== 2-Glycerophosphoric acid ==

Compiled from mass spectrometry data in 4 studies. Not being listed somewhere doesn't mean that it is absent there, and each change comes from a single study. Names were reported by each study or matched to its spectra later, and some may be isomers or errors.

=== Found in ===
cultured cells (Escherichia coli)	1 study
heart ventricle (Mus musculus)	1 study
skeletal muscle (Mus musculus)	1 study
subcutaneous adipose tissue (Mus musculus)	1 study
lung (Mus musculus)	1 study
cultured cells (Saccharomyces cerevisiae)	1 study

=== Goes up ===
Saccharomyces cerevisiae cells grown in YPAD medium; gem1 knockout vs wild-type, both DMSO: 1.6x (n=4)

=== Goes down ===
Saccharomyces cerevisiae cells grown in YPAD medium; rapamycin vs DMSO, gem1 knockout: 1.9x (n=4)
lungs of adult female C57BL/6 mice; hyperoxia (>95% O2) vs room air, saline-treated: 3x (n=3)
lungs of adult male C57BL/6 mice; hyperoxia (>95% O2) vs room air, saline-treated: 2.6x (n=3)